**Escherichia coli cohE (Prophage repressor CohE)**

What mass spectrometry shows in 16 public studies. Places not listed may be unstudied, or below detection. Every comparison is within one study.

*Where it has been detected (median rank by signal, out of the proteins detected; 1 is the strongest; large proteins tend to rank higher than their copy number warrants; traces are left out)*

* cultured cells (Escherichia coli with Escherichia virus T7)	no. 1300 of 2700 (1 study)
* cultured cells	no. 1300 of 2200 (13 studies, middle half 1100 to 1500)

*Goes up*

* editing-deficient IleRS vs wild-type IleRS, both with clpB deletion and valine added, in Escherichia coli K-12 cells: 1.7-fold (n=4)
* valine added vs no addition, editing-deficient IleRS with clpB deletion, in Escherichia coli K-12 cells: 1.8-fold (n=4)
* valine added vs no addition, editing-deficient IleRS, in Escherichia coli K-12 cells: 1.7-fold (n=4)
* 90 min outgrowth vs stationary phase (0 min), in Escherichia coli K-12 cells growing in LB: 3.4-fold (n=2)